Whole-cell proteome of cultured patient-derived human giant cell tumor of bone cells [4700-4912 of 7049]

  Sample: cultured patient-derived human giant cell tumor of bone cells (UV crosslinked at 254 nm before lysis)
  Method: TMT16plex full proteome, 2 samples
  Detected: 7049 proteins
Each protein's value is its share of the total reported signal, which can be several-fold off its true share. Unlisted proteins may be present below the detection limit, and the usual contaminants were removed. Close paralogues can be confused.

gene name	protein name	share (ppm)	detected in
DOCK4	Dedicator of cytokinesis protein 4	30	2/2
HMG20B	SWI/SNF-related matrix-associated actin-dependent regulator of chromatin subfamily E member 1-related	30	2/2
ARF6	ADP-ribosylation factor 6	30	2/2
NDUFAF4	NADH dehydrogenase [ubiquinone] 1 alpha subcomplex assembly factor 4	30	2/2
BAP1	Ubiquitin carboxyl-terminal hydrolase	30	2/2
SNTB1	Beta-1-syntrophin	30	2/2
MAPK9	Mitogen-activated protein kinase 9	30	2/2
SPG11	Spatacsin	30	2/2
FSAF1	40S small subunit processome assembly factor 1	30	1/2
RBL1	Retinoblastoma-like protein 1	29	2/2
MAP3K2	Mitogen-activated protein kinase kinase kinase 2	29	2/2
CHCHD6	MICOS complex subunit	29	2/2
COL4A2	Collagen alpha-2(IV) chain	29	2/2
TRIM27	Zinc finger protein RFP	29	2/2
HOOK2	Protein Hook homolog 2	29	2/2
AGRN	Agrin	29	2/2
DTWD1	DTW domain-containing protein 1	29	2/2
GMFB	Glia maturation factor beta	29	2/2
RAD18	E3 ubiquitin-protein ligase RAD18	29	2/2
RAET1G	Retinoic acid early transcript 1G protein	29	1/2
ACSF2	Acyl-CoA synthetase family member 2, mitochondrial	29	2/2
ETV6	Transcription factor ETV6	29	2/2
ATPAF1	ATP synthase mitochondrial F1 complex assembly factor 1	29	2/2
GPAT3	Glycerol-3-phosphate acyltransferase 3	29	2/2
HMCES	Embryonic stem cell-specific 5-hydroxymethylcytosine-binding protein	29	2/2
DHX35	Probable ATP-dependent RNA helicase DHX35	29	2/2
ASAH1	Acid ceramidase	29	2/2
C18orf8	Regulator of MON1-CCZ1 complex	29	2/2
RNF123	E3 ubiquitin-protein ligase RNF123	29	2/2
A0A0B4J2A0	Sedoheptulokinase	29	2/2
MBOAT2	Membrane-bound glycerophospholipid O-acyltransferase 2	29	2/2
MAD2L2	Mitotic spindle assembly checkpoint protein MAD2B	29	2/2
EFR3A	Protein EFR3 homolog A	29	2/2
NUBPL	Iron-sulfur cluster transfer protein NUBPL	29	2/2
A0A087X0W7	Acyl-coenzyme A thioesterase 2, mitochondrial	29	1/2
SGSH	N-sulphoglucosamine sulphohydrolase	29	2/2
RFK	Riboflavin kinase	29	2/2
KTI12	Protein KTI12 homolog	29	2/2
SLC37A4	Glucose-6-phosphate exchanger SLC37A4	29	2/2
RSL24D1	Probable ribosome biogenesis protein RLP24	29	1/2
SYDE1	Rho GTPase-activating protein SYDE1	29	2/2
AKTIP	AKT-interacting protein	29	2/2
UBE2C	Ubiquitin-conjugating enzyme E2 C	29	2/2
DEGS1	Sphingolipid delta(4)-desaturase DES1	29	2/2
TANK	TRAF family member-associated NF-kappa-B activator	29	2/2
DDTL	D-dopachrome decarboxylase-like protein	29	2/2
PHACTR4	Phosphatase and actin regulator 4	29	2/2
PEF1	Peflin	29	2/2
TMEM41A	Transmembrane protein 41A	29	2/2
AKAP17A	A-kinase anchor protein 17A	29	2/2
REEP3	Receptor expression-enhancing protein 3	29	2/2
TMEM70	Transmembrane protein 70, mitochondrial	29	2/2
PTPRS	Receptor-type tyrosine-protein phosphatase S	29	2/2
COA1	Cytochrome c oxidase assembly factor 1 homolog	29	2/2
SLC38A1	Sodium-coupled neutral amino acid transporter 1	29	2/2
UBE2R2	Ubiquitin-conjugating enzyme E2 R2	29	2/2
GALNT10	Polypeptide N-acetylgalactosaminyltransferase 10	29	2/2
RNF25	E3 ubiquitin-protein ligase RNF25	29	2/2
STK11IP	Serine/threonine-protein kinase 11-interacting protein	29	2/2
CDKL5	Cyclin-dependent kinase-like 5	29	2/2
SPRED1	Sprouty-related, EVH1 domain-containing protein 1	29	2/2
VMA12	Vacuolar ATPase assembly protein VMA12	29	2/2
ICAM1	Intercellular adhesion molecule 1	29	2/2
CLIC3	Chloride intracellular channel protein 3	29	2/2
POU2F1	POU domain, class 2, transcription factor 1	29	2/2
TUBE1	Tubulin epsilon chain	29	2/2
SEPT6	Septin 6, isoform CRA_b	29	2/2
GMNN	Geminin	29	2/2
POLG	DNA polymerase subunit gamma-1	29	2/2
SH2D4A	SH2 domain-containing protein 4A	29	2/2
TACO1	Translational activator of cytochrome c oxidase 1	29	2/2
TRAF7	E3 ubiquitin-protein ligase TRAF7	29	2/2
CPNE8	Copine-8	29	2/2
SCAF4	SR-related and CTD-associated factor 4	28	2/2
BRAF	Serine/threonine-protein kinase B-raf	28	2/2
KPNA3	Importin subunit alpha-4	28	2/2
USP32	Ubiquitin carboxyl-terminal hydrolase 32	28	2/2
RFT1	Protein RFT1 homolog	28	2/2
TXNRD2	Thioredoxin reductase 2, mitochondrial	28	2/2
GCFC2	Intron Large complex component GCFC2	28	2/2
DOCK11	Dedicator of cytokinesis protein 11	28	2/2
CCDC59	Thyroid transcription factor 1-associated protein 26	28	2/2
ZNF354A	Zinc finger protein 354A	28	2/2
LZTS2	Leucine zipper putative tumor suppressor 2	28	2/2
PM20D2	Xaa-Arg dipeptidase	28	2/2
GALC	Galactocerebrosidase	28	2/2
ZDHHC17	Palmitoyltransferase ZDHHC17	28	2/2
HTRA2	Serine protease HTRA2, mitochondrial	28	2/2
NDUFB11	NADH dehydrogenase [ubiquinone] 1 beta subcomplex subunit 11, mitochondrial	28	2/2
LPAR1	LPAR1 protein	28	2/2
PCIF1	mRNA (2'-O-methyladenosine-N(6)-)-methyltransferase	28	2/2
KAT6A	Histone acetyltransferase	28	2/2
KPNA4	Importin subunit alpha-3	28	2/2
GALNT5	Polypeptide N-acetylgalactosaminyltransferase 5	28	2/2
MGAT5	Alpha-1,6-mannosylglycoprotein 6-beta-N-acetylglucosaminyltransferase A	28	2/2
WDR76	WD repeat-containing protein 76	28	2/2
YIF1A	Protein YIF1A	28	2/2
RAC1	Ras-related C3 botulinum toxin substrate 1	28	2/2
CLEC11A	C-type lectin domain family 11 member A	28	2/2
UCKL1	Uridine-cytidine kinase-like 1	28	2/2
KLHDC4	Kelch domain-containing protein 4	28	2/2
NECAP1	Adaptin ear-binding coat-associated protein 1	28	2/2
MRPS6	Small ribosomal subunit protein bS6m	28	2/2
APBB1IP	Amyloid beta A4 precursor protein-binding family B member 1-interacting protein	28	2/2
NTAN1	Protein N-terminal asparagine amidohydrolase	28	2/2
CLN5	Ceroid-lipofuscinosis neuronal protein 5	28	2/2
ZHX2	Zinc fingers and homeoboxes protein 2	28	2/2
TGS1	Trimethylguanosine synthase	28	2/2
THBS3	Thrombospondin-3	28	2/2
WWTR1	WW domain-containing transcription regulator protein 1	28	2/2
TMEM11	Transmembrane protein 11, mitochondrial	28	2/2
AGPAT3	1-acyl-sn-glycerol-3-phosphate acyltransferase gamma	28	2/2
ADAMTS1	A disintegrin and metalloproteinase with thrombospondin motifs 1	28	2/2
REV1	DNA repair protein REV1	28	1/2
LRRC41	Leucine-rich repeat-containing protein 41	28	2/2
OXSM	3-oxoacyl-[acyl-carrier-protein] synthase, mitochondrial	28	2/2
CCDC43	CCDC43 protein	28	2/2
CSTF2	Cleavage stimulation factor subunit 2	28	2/2
STEEP1	STING ER exit protein	28	2/2
RMI1	RecQ-mediated genome instability protein 1	28	2/2
LPCAT2	Lysophosphatidylcholine acyltransferase 2	28	2/2
NUDT19	Acyl-coenzyme A diphosphatase NUDT19	28	2/2
P3H2	Prolyl 3-hydroxylase 2	28	2/2
HPS6	BLOC-2 complex member HPS6	28	2/2
UBTD1	Ubiquitin domain-containing protein 1	28	2/2
CHD9	Chromodomain-helicase-DNA-binding protein 9	28	2/2
CRTC2	CREB-regulated transcription coactivator 2	28	2/2
OMA1	Metalloendopeptidase OMA1, mitochondrial	28	2/2
MT-ATP6	ATP synthase F(0) complex subunit a	28	2/2
NT5C3B	7-methylguanosine phosphate-specific 5'-nucleotidase	28	2/2
TOM1L2	TOM1-like protein 2	28	2/2
ALKBH5	RNA demethylase ALKBH5	28	2/2
MELTF	Melanotransferrin	28	2/2
EPM2AIP1	EPM2A-interacting protein 1	28	2/2
RIOK3	Serine/threonine-protein kinase RIO3	28	2/2
TGFBR1	Receptor protein serine/threonine kinase	28	2/2
XYLB	Xylulose kinase	27	2/2
STX10	Syntaxin-10	27	2/2
KCTD3	BTB/POZ domain-containing protein KCTD3	27	2/2
C2orf69	Mitochondrial protein C2orf69	27	2/2
SLC1A4	Neutral amino acid transporter A	27	2/2
ZC3HAV1L	Zinc finger CCCH-type antiviral protein 1-like	27	2/2
RASA2	Ras GTPase-activating protein 2	27	2/2
CXorf38	Uncharacterized protein CXorf38	27	2/2
ITGA11	Integrin alpha-11	27	2/2
MSANTD2	Myb/SANT-like DNA-binding domain-containing protein 2	27	2/2
TIA1	Nucleolysin TIA-1 isoform p40	27	2/2
D2HGDH	D-2-hydroxyglutarate dehydrogenase, mitochondrial	27	2/2
SFXN4	Sideroflexin-4	27	2/2
AHDC1	Transcription factor Gibbin	27	2/2
ABL2	Tyrosine-protein kinase ABL2	27	2/2
ZBTB7A	Zinc finger and BTB domain-containing protein 7A	27	2/2
BCKDK	Branched-chain alpha-ketoacid dehydrogenase kinase	27	2/2
NEK1	Serine/threonine-protein kinase Nek1	27	2/2
CCDC186	Coiled-coil domain-containing protein 186	27	2/2
FMNL2	Formin-like protein 2	27	2/2
C1orf198	Uncharacterized protein C1orf198	27	2/2
AMDHD2	N-acetylglucosamine-6-phosphate deacetylase	27	2/2
TBC1D20	TBC1 domain family member 20	27	2/2
CDC42EP3	Cdc42 effector protein 3	27	2/2
ZNF800	Zinc finger protein 800	27	2/2
LAMB2	Laminin subunit beta-2	27	2/2
ATG4B	Cysteine protease ATG4B	27	2/2
CYB5A	Cytochrome b5	27	2/2
GORASP2	Golgi reassembly-stacking protein 2	27	2/2
CHD6	Chromodomain-helicase-DNA-binding protein 6	27	2/2
RBM42	RNA-binding protein 42	27	2/2
FGD4	FYVE, RhoGEF and PH domain-containing protein 4	27	2/2
CDC45	Cell division control protein 45 homolog	27	2/2
ITM2B	Integral membrane protein 2B	27	2/2
EMC10	ER membrane protein complex subunit 10	27	2/2
BSDC1	BSD domain-containing protein 1	27	2/2
VPS39	Vam6/Vps39-like protein	27	2/2
PRKACB	cAMP-dependent protein kinase catalytic subunit beta	27	2/2
DPH6	Diphthine--ammonia ligase	27	2/2
FBXO28	F-box only protein 28	27	2/2
PLEK2	Pleckstrin-2	27	2/2
DHX34	Probable ATP-dependent RNA helicase DHX34	27	2/2
MGAT4B	Alpha-1,3-mannosyl-glycoprotein 4-beta-N-acetylglucosaminyltransferase B	27	2/2
FBXL20	F-box and leucine-rich repeat protein 20, isoform CRA_a	27	2/2
GTF2H3	General transcription factor IIH subunit 3	27	2/2
MFN1	Mitofusin-1	27	2/2
DYNLL1	Dynein light chain 1, cytoplasmic	27	2/2
NFX1	Transcriptional repressor NF-X1	27	2/2
NOTCH3	Neurogenic locus notch homolog protein 3	27	2/2
PTEN	Phosphatidylinositol 3,4,5-trisphosphate 3-phosphatase and dual-specificity protein phosphatase PTEN	27	2/2
C19orf47	Uncharacterized protein C19orf47	27	2/2
CBLB	E3 ubiquitin-protein ligase CBL-B	27	2/2
TMED7-TICAM2	Protein TMED7-TICAM2	27	1/2
MTHFSD	Methenyltetrahydrofolate synthase domain-containing protein	27	2/2
KRAS	GTPase KRas	27	2/2
IFIT1	Antiviral innate immune response effector IFIT1	27	2/2
PLCD1	1-phosphatidylinositol 4,5-bisphosphate phosphodiesterase delta-1	27	2/2
CHPF2	Chondroitin sulfate glucuronyltransferase	27	2/2
SAMD1	Sterile alpha motif domain-containing protein 1	27	2/2
CIZ1	Cip1-interacting zinc finger protein	26	2/2
HYCC1	Hyccin	26	2/2
UHRF2	E3 ubiquitin-protein ligase UHRF2	26	2/2
SCRN3	Secernin-3	26	2/2
C17orf75	Protein Njmu-R1	26	2/2
FPGS	Folylpolyglutamate synthase, mitochondrial	26	2/2
ALG3	Dol-P-Man:Man(5)GlcNAc(2)-PP-Dol alpha-1,3-mannosyltransferase	26	2/2
TMEM63B	CSC1-like protein 2	26	2/2
KCTD5	BTB/POZ domain-containing protein KCTD5	26	2/2
TMCO1	Transmembrane and coiled-coil domain-containing protein 1	26	2/2
CROT	Peroxisomal carnitine O-octanoyltransferase	26	2/2
SCAMP2	Secretory carrier-associated membrane protein 2	26	2/2
RRN3	RNA polymerase I-specific transcription initiation factor RRN3	26	2/2
ERBB2	Receptor tyrosine-protein kinase erbB-2	26	2/2
IBA57	Iron-sulfur cluster assembly factor IBA57, mitochondrial	26	2/2
SIPA1	Signal-induced proliferation-associated protein 1	26	2/2
ACTR5	Actin-related protein 5	26	2/2
HN1	Hematological and neurological-expressed 1 protein	26	2/2